Pseudomonas putida Pyridoxal-phosphate dependent enzyme family protein (PP_1113)

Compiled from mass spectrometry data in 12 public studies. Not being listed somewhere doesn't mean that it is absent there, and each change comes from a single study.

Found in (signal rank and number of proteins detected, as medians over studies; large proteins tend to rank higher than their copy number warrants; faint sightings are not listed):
- cultured cells	rank 730 of 2000 (11 studies, middle half 620 to 970)

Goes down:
- p-coumarate added to D-alanine and L-malate vs D-alanine and L-malate alone [engineered Pseudomonas putida KT2440 strain grown in M9 minimal medium]: quantified only in alanine + malate (n=3)
- isoprenol vs no isoprenol [Pseudomonas putida KT2440 strain HGL0496 cultured in M9 glucose medium]: 1.6x (n=3)
- isoprenol vs no isoprenol [Pseudomonas putida KT2440 strain HGL0500 cultured in M9 glucose medium]: 1.7x (n=3)
- isoprenol vs no isoprenol [Pseudomonas putida KT2440 strain HGL0638 cultured in M9 glucose medium]: 7x (n=3)
- isoprenol vs no isoprenol [Pseudomonas putida KT2440 strain HGL0640 cultured in M9 glucose medium]: 1.8x (n=3)
- acetate vs glucose as carbon source [Pseudomonas putida KT2440 wild-type strain cultures]: 1.6x (n=3)
- CRISPRi of PP_0812, PP_0815 vs control strain [Pseudomonas putida KT2440 isoprenol-producing CRISPRi strains]: 2.1x (n=3)
- CRISPRi of PP_0812, PP_4189 vs control strain [Pseudomonas putida KT2440 isoprenol-producing CRISPRi strains]: 2.3x (n=3)
- CRISPRi PP_0368+PP_0812+PP_4189 vs control strain [Pseudomonas putida KT2440 CRISPRi strains engineered for isoprenol production]: 1.5x (n=3)
- CRISPRi PP_0812+PP_0813+PP_4189 vs control strain [Pseudomonas putida KT2440 CRISPRi strains engineered for isoprenol production]: 1.5x (n=3)
- CRISPRi PP_0812+PP_0813 vs control strain [Pseudomonas putida KT2440 CRISPRi strains engineered for isoprenol production]: 2.1x (n=3)
- 30 mM NaF vs no NaF in PP_3125 deletion [Pseudomonas putida KT2440 cells in early exponential growth]: 2x (n=3)